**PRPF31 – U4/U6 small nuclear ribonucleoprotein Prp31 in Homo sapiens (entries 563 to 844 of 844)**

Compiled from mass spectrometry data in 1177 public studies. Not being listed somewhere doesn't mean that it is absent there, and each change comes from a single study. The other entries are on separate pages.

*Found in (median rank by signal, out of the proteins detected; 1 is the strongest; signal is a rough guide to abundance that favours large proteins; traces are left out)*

• H1944 cells  rank 1600 of 2700 (1 study)
• organotypic epidermis  rank 2600 of 6700 (1 study)
• head and neck squamous cell carcinoma tumor  rank 3000 of 9200 (1 study)
• HFF-1 cells  rank 2300 of 5400 (3 studies, 1900 to 2500)
• MNT-1 cells  rank 2400 of 5800 (2 studies, 2000 to 2800)
• anterior lens capsule  rank 2300 of 5500 (1 study)
• ES-2 cells  rank 2200 of 4800 (1 study)
• cytotrophoblast progenitor cells  rank 1700 of 2900 (1 study)
• kidney organoids  rank 2000 of 3800 (2 studies, 1700 to 2200)
• myospheres  rank 1600 of 2500 (1 study)
• bone marrow mesenchymal progenitor cells  rank 1900 of 3500 (1 study)
• Patu-T cells  rank 1700 of 2800 (1 study)
• placenta barrier model  rank 2700 of 7000 (1 study)
• pancreatic stellate cells  rank 2100 of 4200 (1 study)
• HCC1937 cells  rank 2000 of 4100 (1 study)
• naive pluripotent stem cells  rank 2100 of 4300 (1 study)
• JSQ-3 cells  rank 1800 of 3300 (1 study)
• keratinocytes  rank 2100 of 4100 (4 studies, 2000 to 2500)
• CuFi-5 cells  rank 2000 of 3700 (1 study)
• skin-derived mast cells  rank 2100 of 4100 (1 study)
• Caki-2 cells  rank 1800 of 3300 (1 study)
• BeWo b30 cells  rank 2100 of 4000 (1 study)
• pancreatic islets  rank 2200 of 4700 (3 studies, 1800 to 2500)
• white matter  rank 2700 of 6900 (1 study)
• vertebra bone marrow  rank 2400 of 5400 (1 study)
• BT12 cells  rank 1600 of 2400 (1 study)
• internal thoracic artery endothelial cells  rank 1800 of 3000 (1 study)
• SCC61 cells  rank 1900 of 3300 (1 study)
• neutrophils  rank 2100 of 4100 (2 studies, 2100 to 2200)
• pheochromocytoma cells  rank 2000 of 3600 (1 study)
• monocyte-derived mature dendritic cells  rank 2100 of 3900 (1 study)
• choroid plexus organoids  rank 2600 of 6300 (1 study)
• melanoma tumor  rank 1700 of 2700 (1 study)
• SiHa cells (Homo sapiens with Human papillomavirus type 16)  rank 2100 of 3900 (1 study)
• placental villi  rank 1900 of 3200 (1 study)
• exocrine pancreas parenchyma  rank 1700 of 2500 (1 study)
• high-grade glioma  rank 2300 of 4600 (1 study)
• UPMM2 cells  rank 1800 of 3000 (1 study)
• exocrine pancreas  rank 2500 of 5800 (2 studies, 2300 to 2800)
• low-density neutrophils  rank 1900 of 3200 (1 study)
• cultured breast cell line  rank 2800 of 6900 (1 study)
• colon  rank 2200 of 4400 (5 studies, 1100 to 3200)
• coronary artery smooth muscle cells  rank 2000 of 3600 (2 studies, 1900 to 2100)
• paraganglioma  rank 2000 of 3500 (1 study)
• breast  rank 2800 of 6600 (2 studies, 1200 to 4300)
• WM-266-4 cells  rank 1700 of 2500 (1 study)
• pancreatic stroma  rank 2500 of 5300 (1 study)
• SQ20B cells  rank 1900 of 3200 (1 study)
• pancreatic cancer cell lines  rank 2000 of 3500 (1 study)
• hepatocytes  rank 2500 of 5100 (3 studies, 1900 to 2900)
• olfactory mucosa  rank 2000 of 3300 (1 study)
• OMM2.5 cells  rank 2000 of 3400 (1 study)
• KGN cells  rank 2300 of 4600 (2 studies, 2300 to 2400)
• intestinal organoid monolayers (Homo sapiens with microbial community)  rank 2800 of 6300 (1 study)
• nasal epithelium ALI culture (Homo sapiens with Severe acute respiratory syndrome coronavirus 2)  rank 2300 of 4300 (1 study)
• colon mucosa  rank 2200 of 4000 (2 studies, 1700 to 2700)
• transplanted colon organoids  rank 2400 of 4700 (1 study)
• H226 cells  rank 2000 of 3100 (1 study)
• HFF cells infected with parasites (Toxoplasma gondii with Homo sapiens)  rank 2200 of 4000 (1 study)
• endometrium  rank 2200 of 4000 (1 study)
• monocyte-derived mature dendritic cells (Homo sapiens with Human alphaherpesvirus 1)  rank 2200 of 3900 (1 study)
• nasal epithelium ALI culture  rank 2300 of 4300 (1 study)
• iPSC-derived midbrain dopaminergic neurons  rank 2900 of 6800 (2 studies, 2700 to 3100)
• cerebellum  rank 2200 of 3700 (2 studies, 2100 to 2300)
• amniotic fluid cells  rank 1900 of 2700 (1 study)
• glioblastoma primary cells  rank 2000 of 3200 (1 study)
• iPSC-derived macrophages  rank 3100 of 7200 (2 studies, 2900 to 3300)
• pelvis  rank 2700 of 5400 (1 study)
• mammary epithelial and breast cancer cell lines  rank 2400 of 4300 (1 study)
• microglia  rank 3100 of 7200 (1 study)
• placental villi (Homo sapiens with Zika virus)  rank 2100 of 3200 (1 study)
• primary hepatocytes  rank 2700 of 5400 (2 studies, 2500 to 2900)
• UPMD2 cells  rank 2100 of 3200 (1 study)
• oral squamous cell carcinoma  rank 2500 of 4600 (1 study)
• bile duct  rank 2500 of 4600 (1 study)
• HCT-15 cells  rank 2800 of 5900 (2 studies, 1600 to 4100)
• mature monocyte-derived dendritic cells  rank 2300 of 3800 (1 study)
• A549-ACE2 cells (Homo sapiens with Severe acute respiratory syndrome-related coronavirus)  rank 2800 of 5700 (1 study)
• ERα-CALUX cells  rank 2600 of 4700 (1 study)
• thoracic aorta  rank 3100 of 6800 (1 study)
• epidermal keratinocytes  rank 2200 of 3400 (2 studies, 1900 to 2600)
• OE19 cells  rank 2200 of 3200 (1 study)
• blood neutrophils  rank 2500 of 4100 (5 studies, 2100 to 2600)
• macrophages  rank 2300 of 3600 (2 studies, 2200 to 2500)
• vertebra  rank 3000 of 5700 (1 study)
• aortic smooth muscle cells  rank 2800 of 5300 (1 study)
• bronchial epithelial cells  rank 2700 of 4600 (2 studies, 2300 to 3100)
• soleus muscle  rank 3000 of 5800 (1 study)
• meibomian gland carcinoma cells  rank 2400 of 3800 (1 study)
• mature monocyte-derived dendritic cells (Homo sapiens with human herpesvirus 2)  rank 2500 of 3800 (1 study)
• craniopharyngioma  rank 2400 of 3600 (1 study)
• rectal cancer  rank 2600 of 4000 (1 study)
• skull  rank 2900 of 5100 (1 study)
• brain  rank 2900 of 5100 (3 studies, 2100 to 3100)
• heart  rank 2700 of 4400 (1 study)
• jejunal enteroids  rank 3400 of 6700 (1 study)
• QH cells  rank 2500 of 3500 (1 study)
• kidney tubules  rank 2900 of 5000 (1 study)
• myocardium  rank 3300 of 6000 (1 study)
• bronchial epithelial cells (Homo sapiens with Severe acute respiratory syndrome coronavirus 2)  rank 3100 of 5400 (1 study)
• DU145 cells  rank 3300 of 6200 (2 studies, 2800 to 3900)
• lung adenocarcinoma cells  rank 3600 of 7100 (2 studies, 2200 to 5000)
• HaCaT cells (Homo sapiens with Human alphaherpesvirus 1)  rank 3200 of 5800 (1 study)
• synovial membrane  rank 3600 of 7000 (1 study)
• liver  rank 3100 of 5100 (11 studies, middle half 2400 to 3200)
• colon goblet cells  rank 3500 of 6800 (1 study)
• nasal mucosa  rank 2700 of 4000 (1 study)
• lung microvascular endothelial cells  rank 3000 of 4600 (1 study)
• gingival fibroblasts (Homo sapiens with Human alphaherpesvirus 1)  rank 3200 of 5200 (1 study)
• bronchial epithelial cells (Homo sapiens with Severe acute respiratory syndrome-related coronavirus)  rank 3300 of 5400 (1 study)
• pelvis bone marrow  rank 3300 of 5500 (1 study)
• entorhinal cortex  rank 3200 of 4800 (1 study)
• right atrium  rank 3300 of 5200 (2 studies, 3100 to 3600)
• heart left ventricle  rank 3800 of 6800 (2 studies, 3600 to 4100)
• perirhinal cortex  rank 3300 of 4900 (1 study)
• bronchoalveolar lavage fluid  rank 3200 of 4600 (1 study)
• temporal cortex  rank 3500 of 5300 (1 study)
• left ventricle  rank 3700 of 5600 (4 studies, 2600 to 4400)
• germinal vesicle oocytes  rank 3800 of 6000 (1 study)
• jejunal enterocytes  rank 3900 of 6200 (1 study)
• left atrium  rank 3700 of 5300 (1 study)
• cultured adipocytes  rank 4000 of 6000 (1 study)
• Flp-In T-REx 293 cells  rank 5100 of 8300 (1 study)

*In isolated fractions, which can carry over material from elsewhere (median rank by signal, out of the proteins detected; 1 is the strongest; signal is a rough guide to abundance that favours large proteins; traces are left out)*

• HEK293F cells, nucleus  rank 440 of 5100 (1 study)
• REH cells, nucleus  rank 230 of 1400 (1 study)
• HAP1 cells, nucleus  rank 320 of 2400 (1 study)
• HEK293 cells, Sarkosyl-soluble fraction  rank 410 of 3300 (1 study)
• MDA-MB-231 cells, nucleus  rank 490 of 4600 (1 study)
• SU-DHL-5 cells, chromatin  rank 420 of 3400 (1 study)
• AMO-1 cells, cell surface  rank 430 of 3000 (2 studies, 290 to 580)
• fibroblasts, nucleus  rank 720 of 6600 (1 study)
• fibroblasts, nucleus (Homo sapiens with Murine respirovirus)  rank 740 of 6600 (1 study)
• Jurkat cells, nucleus  rank 400 of 1900 (1 study)
• BEAS-2B cells, nucleus  rank 570 of 3600 (1 study)
• HL-60 cells, nucleus  rank 350 of 1300 (1 study)
• IMR-90 cells, insoluble fraction  rank 840 of 7300 (1 study)
• foreskin fibroblasts, nucleus  rank 670 of 4500 (1 study)
• naive pluripotent stem cells, chromatin  rank 770 of 5600 (1 study)
• PC-3 cells, membranes  rank 710 of 4600 (1 study)
• K562 cells, NP-40-soluble fraction  rank 820 of 5400 (1 study)
• HEK293 cells, chromatin  rank 770 of 4500 (1 study)
• MM.1S cells, cell surface  rank 620 of 2900 (1 study)
• fetal cortex cerebroids, soluble ECM fraction  rank 610 of 2800 (1 study)
• HEK293 cells, nucleoplasm  rank 750 of 4000 (1 study)
• U2OS cells, nucleus  rank 680 of 3100 (1 study)
• RPMI 8226 cells, cell surface  rank 720 of 3400 (1 study)
• RPE1 cells, chromatin  rank 840 of 4600 (1 study)
• engineered vascular tissue, ECM-enriched extract (guanidine)  rank 1100 of 7800 (1 study)
• U2OS cells, chromatin  rank 760 of 3600 (2 studies, 700 to 830)
• ARH-77 cells, cell surface  rank 640 of 2500 (1 study)
• KBM-7 cells, chromatin  rank 730 of 3200 (1 study)
• KOPN-8 cells, cell surface  rank 600 of 2100 (1 study)
• Huh7 cells, nucleus  rank 850 of 4200 (1 study)
• HEK293T cells, microsomes  rank 1100 of 6400 (1 study)
• BEL-1 cells, cell surface  rank 680 of 2300 (1 study)
• HCT116 cells, nucleus  rank 820 of 3100 (4 studies, 310 to 1400)
• kidney organoids, extracellular matrix  rank 910 of 3500 (1 study)
• rhabdomyosarcoma cells, membranes  rank 1100 of 4500 (1 study)
• kidney organoids, cellular fraction  rank 1100 of 4100 (1 study)
• HCT116 cells, cytoplasm  rank 970 of 3200 (1 study)
• NGP cells, plasma membrane  rank 1300 of 5500 (1 study)
• iPSC-derived cardiac fibroblast matrix, decellularized extracellular matrix  rank 1400 of 5700 (1 study)
• HEK293F cells, cytoplasm  rank 1700 of 5700 (1 study)
• engineered vascular tissue, soluble extract  rank 2000 of 8100 (1 study)
• A549 cells, early endosomes (Homo sapiens with Influenza A virus)  rank 2100 of 7400 (1 study)
• angular gyrus, sarkosyl-insoluble fraction  rank 2200 of 7500 (1 study)

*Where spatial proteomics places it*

• nucleus  U2OS cells, NCI-H1568 cells, NCI-H1975 cells, NCI-H2009 cells, NCI-H727 cells, liver, HEK293 cells, SGBS adipocytes, SGBS preadipocytes, THP-1 cells, iNeurons, HCT116 cells, CFBE41o- cells
• high-density nucleosol, including ribosome  HCC827 cells, MCF7 cells, NCI-H322 cells, U251 cells

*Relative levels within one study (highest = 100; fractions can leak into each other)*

• KOPN-8 cells cell surface 100, BEL-1 cells cell surface 73, BV-173 cells cell surface 69, TOM-1 cells cell surface 26, down to SEM cells cell surface 16
• SET-2 cells 100, SD-1 cells 96, EOL-1 cells 93, PLB-985 cells 92, down to SKM-1 cells 33
• KYSE-270 cells 100, TT cells 72, SU.86.86 cells 64, COR-L24 cells 48
• stromal vascular fraction 100, white adipose tissue 32, adipocytes 24
• MIA PaCa-2 cells 100, HPAC cells 72, AsPC-1 cells 60, Panc 10.05 cells 57, down to SW1990 cells 42
• NIH:OVCAR-3 cells 100, IGROV1 cells 45, A2780 cells 42, SK-OV-3 cells 40, down to ES-2 cells 27
• fractions of HEK293T cells: microsomes 100, whole 87, REEP5-positive ER membrane vesicles 46
• fractions of HEK293T cells: microsomes 100, whole 92, SEC61b-positive ER membrane vesicles 48
• fractions of MDA-MB-231 cells: small extracellular vesicles 100, large extracellular vesicles 34, blebbisomes 23, motile vesicles 21

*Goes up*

• ascending colon biopsies from pediatric patients | Crohn's disease affected area vs control | 1.9-fold (n=32)
• surgically resected breast tissue from patients with triple-negative breast cancer | triple-negative breast tumor vs matched adjacent non-tumor tissue | 1.7-fold (n=9)
• crude chromatin fraction of human HEK293 cells | heat shock vs control | 2.4-fold (n=3)
• crude chromatin fraction of human HEK293 cells | heat shock followed by recovery vs control | 2.2-fold (n=3)
• small extracellular vesicles from the supernatant of human iPSC-derived astrocytes | JC polyomavirus infection (day 28) vs mock infection | quantified only in JCPyV D28 (n=4)
• human Ff-I01 iPSCs differentiated into hepatocyte-like cells in 2D culture | day 7 of differentiation vs day 0 iPSCs | 1.3-fold (n=3)
• liver tissue from patients with hepatocellular carcinoma | hepatocellular carcinoma tumor vs adjacent non-tumor tissue | 2.6-fold (n=124)
• formalin-fixed paraffin-embedded liver tissue from patients with hepatocellular carcinoma | lymphocyte-rich hepatocellular carcinoma vs adjacent normal tissue | 3.4-fold (n=13)
• human MDA-MB-435 cells | CPYPP (10 µM, 24 h) vs untreated | 2-fold (n=2)
• formalin-fixed paraffin-embedded pancreas tissue from people | pancreatoblastoma vs normal | 2.2-fold (n=9)
• formalin-fixed paraffin-embedded pancreas tissue from people | pancreatoblastoma vs acinar cell carcinoma | 1.7-fold (n=10)
• culture supernatant of human U937 cells | TNF plus Smac mimetic plus IDN-6556 (7 h) vs untreated | quantified only in necroptosis 7h (n=4)
• human UM-Chor1 chordoma cells expressing Cas9 | TBXT-inhibiting DARPin D4 vs control DARPin E3_5, both with non-targeting sgRNA | 1.5-fold (n=3)

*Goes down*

• human A549 lung adenocarcinoma cells pre-treated with interferon alpha | RTCB knockout vs non-targeting control, both pre-treated with interferon alpha | 1.6-fold (n=4)
• human A549-ACE2 cells | SARS-CoV-2 infection (24 h) vs uninfected | 1.3-fold (n=2)
• human bone marrow-derived mesenchymal stromal cells expanded in culture | adipogenic differentiation (14 days) vs undifferentiated | 1.6-fold (n=5)
• brain tissue from human donors | c9+FTLD-TDP vs healthy control | 1.9-fold (n=10)
• cortical neurons differentiated from human induced pluripotent stem cells vs neural progenitor cells differentiated from human induced pluripotent stem cells | neurons vs neural progenitor cells | 2.1-fold (n=6)
• urea-soluble insoluble fraction of human HEK293 cells transfected with huntingtin exon 1 constructs | Httex1 72Q-GFP vs GFP alone | 1.9-fold (n=3)
• human HEK293T cells | MG132 vs DMSO in cysteine-free medium | 1.6-fold (n=4)
• human induced pluripotent stem cells undergoing hepatogenic differentiation | day 12 of HC3X differentiation vs day 0 undifferentiated | 1.8-fold (n=4)
• human HT-1080 fibrosarcoma cells | miR-940 overexpression vs control pre-miR transfection | 1.5-fold (n=4)
• H9 human embryonic stem cells differentiating into induced neurons by NGN2 induction | day 1 vs day 0 of neuronal differentiation | 1.5-fold (n=2)
• H9 human embryonic stem cells differentiating into induced neurons by NGN2 induction | day 2 vs day 0 of neuronal differentiation | 1.5-fold (n=2)
• H9 human embryonic stem cells differentiating into induced neurons by NGN2 induction | day 8 vs day 0 of neuronal differentiation | 1.4-fold (n=2)
• H9 human embryonic stem cells differentiating into induced neurons by NGN2 induction | day 10 vs day 0 of neuronal differentiation | 1.3-fold (n=2)
• human iPSC-derived cardiomyocytes | day 60 vs day 5 of maturation, wild type | 1.8-fold (n=3)
• human KOLF2.1J iPSCs differentiated into neurons in culture | day 21 of neuronal differentiation vs undifferentiated iPSCs | 1.6-fold (n=5)
• human KOLF2.1J iPSCs differentiated into neurons in culture | day 28 of neuronal differentiation vs undifferentiated iPSCs | 1.7-fold (n=5)
• human Ff-I01 iPSCs differentiated into hepatocyte-like cells in 2D culture | day 21 of differentiation vs day 0 iPSCs | 1.4-fold (n=3)
• human jejunal enteroids derived from adult stem cells | apical-out suspension culture vs Matrigel culture, both in differentiation medium for 6 days | 3.2-fold (n=4)
• NP-40-soluble proteins of human K562 cells | heat shock (0 h recovery) vs mock shock | 1.7-fold (n=3)
• NP-40-soluble proteins of human K562 cells | heat shock (1 h recovery) vs mock shock | 1.5-fold (n=3)
• NP-40-soluble proteins of human K562 cells | heat shock (2 h recovery) vs mock shock | 1.5-fold (n=3)
• NP-40-soluble proteins of human K562 cells | heat shock (3 h recovery) vs mock shock | 1.5-fold (n=3)
• lysosomes isolated by Lyso-IP from human K562 CRISPRi cells (total lysosomal extract) | ATP6V1E1 knockdown vs non-targeting control | 1.5-fold (n=3)
• human MDA-MB-231 breast cancer cells | palbociclib (7 days) vs DMSO, in serum-containing medium | 1.7-fold (n=2)
• human MDA-MB-231 breast cancer cells | palbociclib (7 days) vs DMSO, serum-free medium for the last 24 h | 1.5-fold (n=3)
• human MDA-MB-231 triple-negative breast cancer cells | radioresistant vs parental (radiosensitive) | 2.4-fold (n=3)
• human OV231 ovarian cancer cells | wheldone (1 µM, 24 h) vs DMSO | 1.5-fold (n=3)
• human PaTu-8902 pancreatic cancer cells | 500 nM brequinar (7 days) vs DMSO | 1.3-fold (n=3)
• human PaTu-8902 pancreatic cancer cells | 5 uM brequinar (7 days) vs DMSO | 2.1-fold (n=3)
• human RD-ES Ewing sarcoma cells with doxycycline-inducible EWSR1-FLI1 shRNA | doxycycline-induced EWSR1-FLI1 knockdown vs untreated | 1.6-fold (n=3)
• human ReNcell neural stem cells differentiated into neurons | day 8 vs day 0 of neuronal induction, 2D culture | 1.4-fold (n=2)
• human ReNcell neural stem cells differentiated into neurons | day 18 vs day 0 of neuronal induction, 2D culture | 1.6-fold (n=2)
• human RPE1 cells arrested in G1 with palbociclib | palbociclib alone (enlarged) vs palbociclib plus Torin1 for 6 days | 1.4-fold (n=3)
• human SKOV3 ovarian cancer cells | PIK3R2 siRNA vs nonspecific siRNA | 1.5-fold (n=3)
• human WI-38 fibroblast cells | aging vs control | 2-fold

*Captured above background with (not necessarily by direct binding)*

• anti-HA pull-downs from human A549 cells expressing HA-tagged viral proteins | HA-SARS-CoV ORF9b pull-down vs control pull-down | 2.8-fold (n=4)
• streptavidin pull-downs of biotinylated proteins from human AGS cells expressing TurboID | PRPF31-TurboID pull-down vs vector control | quantified only in PRPF31 bait (n=2, technical repeats)
• co-immunoprecipitates from transfected human cells | IL-23alpha co-IP vs empty vector, both UV-irradiated | 3-fold (n=3)
• immunoprecipitates from cultured human cells carrying a control Renilla sgRNA | DHX15 pull-down vs control IgG | 2.2-fold (n=3)
• streptavidin pull-downs from human cells expressing miniTurbo-OPTN-GFP | biotin labeling vs no biotin, both after bafilomycin A1 pretreatment | 3.9-fold (n=4)
• anti-FLAG pull-downs from human cultured cells | FLAG-DICER pull-down vs empty vector pull-down, both with control siRNA | quantified only in DICER siCTRL (n=3)
• streptavidin bead pull-downs from lysates of differentiated human KM571 muscle cells | LNA phosphorothioate SSO pull-down vs beads alone | quantified only in LNA SSO (n=3)
• streptavidin bead pull-downs from lysates of differentiated human KM571 muscle cells | 2'MOE phosphorothioate SSO pull-down vs beads alone | quantified only in 2'MOE SSO (n=3)
• streptavidin bead pull-downs from lysates of differentiated human KM571 muscle cells | tcDNA phosphorothioate SSO pull-down vs beads alone | quantified only in tcDNA SSO (n=3)
• streptavidin bead pull-downs from lysates of differentiated human KM571 muscle cells | tcDNA TSB-C1 pull-down vs beads alone | quantified only in tcDNA TSB-C1 (n=3)
• streptavidin bead pull-downs from lysates of differentiated human KM571 muscle cells | tcDNA TSB-T3 pull-down vs beads alone | quantified only in tcDNA TSB-T3 (n=3)
• tagged-bait pull-downs from human Flp-In T-REx 293 cells | ADAR1 p110 wild-type bait vs GFP control bait, no interferon | quantified only in p110 WT untreated (n=3)
• tagged-bait pull-downs from human Flp-In T-REx 293 cells | ADAR1 p110 EAA mutant bait vs GFP control bait, no interferon | quantified only in p110 EAA untreated (n=3)
• tagged-bait pull-downs from human Flp-In T-REx 293 cells | ADAR1 p150 EAA mutant bait vs GFP control bait, no interferon | quantified only in p150 EAA untreated (n=3)
• tagged-bait pull-downs from human Flp-In T-REx 293 cells | ADAR1 p110 wild-type bait vs GFP control bait, interferon treated | quantified only in p110 WT IFN (n=3); this study has 2 more such comparisons
• anti-FLAG pull-downs from human HCT116 colon cancer cells | FLAG-MAPK1 pull-down vs empty vector pull-down | 3.3-fold (n=6)
• proximity-labelled proteins in human Flp-In T-REx 293 UPF3B knockout cells | TurboID-UPF3B wild type vs TurboID control | quantified only in UPF3B wild type (n=3)
• streptavidin pull-downs of biotinylated proteins from human HEK293 Flp-In T-REx cells expressing FLAG-TurboID constructs | full-length RNPS1-TurboID vs NLS-TurboID control | quantified only in RNPS1 full-length (n=4)
• streptavidin pull-downs from human HEK293 cells | EHMT2-BirA*Flag pull-down vs BirA*Flag alone | 11-fold (n=3)
• streptavidin pull-downs from human HEK293 cells | tLT330-BirA*Flag pull-down vs BirA*Flag alone | 3.3-fold (n=3)
• pull-downs with recombinant AMP-Rlig1 from lysates of human HEK293 Rlig1-knockout cells vs pull-downs with beads alone from lysates of human HEK293 Rlig1-knockout cells | AMP-Rlig1 pull-down vs bead control, menadione-treated cells | 3.7-fold (n=3)
• anti-Flag pull-downs from human HEK293 cells stably expressing Flag vector or Flag-GNL3 | Flag-GNL3 pull-down vs Flag vector control pull-down | quantified only in Flag-GNL3 (n=3)
• anti-FLAG pull-downs from human HEK293T cells | FLAG-TTC30B pull-down vs untagged Cas9 control pull-down | 2-fold (n=6)
• anti-FLAG pull-downs from human HEK293T cells, serum starved for 16 h | FLAG-TTC30B pull-down vs untagged control | 2-fold (n=6)
• streptavidin pull-downs of biotinylated proteins from human HEK293T cells expressing miniTurbo fusions | ZNF746 miniTurbo pull-down (DMSO) vs NLS-miniTurbo control | quantified only in ZNF746 DMSO (n=3)
• anti-FLAG pull-downs from human HEK293T cells expressing dCas9 and a CXCR4-targeting gRNA | MCP-VIRF2-ICP4-11-MLLx3 pull-down vs unfused MCP pull-down | 2.6-fold (n=4)
• anti-FLAG pull-downs from human HKE3 colon cancer cells | FLAG-MAPK1 pull-down vs empty vector pull-down | 2.9-fold (n=6)
• immunoprecipitates from iPSC-derived human neural stem cells (day 15) | PRPF6 pull-down vs no-antibody control | quantified only in PRPF6 IP (n=4)
• ChIP pull-downs of crosslinked chromatin from human Jurkat cells | MYB ChIP vs IgG ChIP, both DMSO-treated | 2.2-fold (n=4)
• anti-Flag BAR pull-downs from human MCF7-Tet-Off cells with inducible ERα-Flag | ERα-Flag BAR without doxycycline vs with doxycycline (ERα-Flag silenced) | 13-fold (n=3)
• RIME pull-downs from human MCF-7 cells | TRIM24 pull-down vs IgG | quantified only in MCF-7 TRIM24 (n=4)
• anti-GFP pull-downs from human MDA-MB-231 breast cancer cells stably expressing GFP or GFP-PRICKLE1 | GFP-PRICKLE1 pull-down vs GFP alone | quantified only in GFP-PRICKLE1 (n=2)
• streptavidin pull-downs of biotinylated proteins from human MRC-5/hTERT lung fibroblasts expressing TurboID fusions | IRF9-TurboID vs TurboID-GFP, both with IFN-α2 for 20 min | 12-fold (n=3)
• streptavidin pull-downs of biotinylated proteins from human MRC-5/hTERT lung fibroblasts expressing TurboID fusions | IRF9-TurboID vs TurboID-GFP, both with IFN-α2 for 120 min | 7.5-fold (n=3)
• anti-EVI1 immunoprecipitates from nuclear lysates of human MUTZ3 cells vs IgG control immunoprecipitates from nuclear lysates of human MUTZ3 cells | EVI1 IP vs IgG IP, in 4x PLASS control cells | quantified only in EVI1 IP PLASS (n=3)
• RIME pull-downs from human OCI-Ly7 lymphoma cells | anti-PCGF6 pull-down vs rabbit IgG, DMSO-treated cells | 2-fold (n=4)
• pull-downs from nuclear and chromatin lysates of human THP-1 cells | CDK11 pull-down vs rabbit IgG, DMSO-treated cells | 2.2-fold (n=3)
• pull-downs from nuclear and chromatin lysates of human THP-1 cells | CDK11 pull-down vs rabbit IgG, OTS964-treated cells | quantified only in CDK11 OTS964 (n=3)
• GFP-Trap pull-downs from human U2OS cells with doxycycline-inducible GFP-FAM111 constructs | GFP-FAM111A wild type with doxycycline vs no doxycycline | 6.8-fold (n=3)

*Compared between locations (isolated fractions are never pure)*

• Homo sapiens | embryonal carcinoma cells vs foreskin fibroblasts | 2.1-fold higher (n=3)
• Homo sapiens | primary adipocytes vs stromal vascular fraction | 3.7-fold lower (n=7)
• Homo sapiens CD4+ T cells | nucleus vs cytosol, resting cells | 2.8-fold higher (n=3)
• cortical brain tissue of healthy adult humans | isolated cerebral vessels vs bulk cortical tissue | 4.1-fold higher (n=4)
• Homo sapiens cultured cells | nucleus vs cytoplasm in mock-infected cells | 23-fold higher (n=4)
• Homo sapiens foreskin fibroblasts | nuclear vs cytoplasmic fraction, mock-infected | 10-fold higher (n=3)
• Homo sapiens HEK293F cells | nuclear fraction vs cytoplasmic fraction | 6-fold higher (n=4)
• Homo sapiens | HT-29 cells vs iPSCs | 1.3-fold higher (n=3)
• Homo sapiens iPSC-derived cortical neurons | neurites vs somata, wild-type ZNF804A | 2-fold lower (n=5)
• Homo sapiens | KURAMOCHI vs NIHOVCAR3 cells | 3.4-fold lower (n=6)
• Homo sapiens | liver sinusoidal endothelial cells vs hepatocytes | 3-fold higher (n=3)
• extracellular vesicles from human MDA-MB-231 breast cancer cells | MoVes vs small EVs | 4.6-fold lower (n=3)
• Homo sapiens | PC3 vs 22RV1 cells, both vehicle controls in full medium | 1.6-fold higher (n=2)
• Homo sapiens | SCC-25 cells vs HSC-6 cells | 1.7-fold lower (n=3)
• Homo sapiens | whole adipose tissue vs stromal vascular fraction | 3-fold lower (n=7)

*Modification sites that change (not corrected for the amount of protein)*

• K76 ubiquitination (GlyGly-Lys) (Q8WWY3): human A549-ACE2 cells | SARS-CoV-2 infection (24 h) vs mock | 1.8-fold higher (n=4)
• S439 phosphorylation (Q8WWY3): human RPE1 epithelial cells | DYRK1B-SFB overexpression (doxycycline, 36 h) vs DYRK1B control line | 3.2-fold higher (n=2)
• T455 phosphorylation (Q8WWY3): human RPE-1 retinal pigment epithelial cells | kinase-dead DYRK1A(K188R)-SFB vs wild-type DYRK1A-SFB overexpression | 1.6-fold lower (n=4)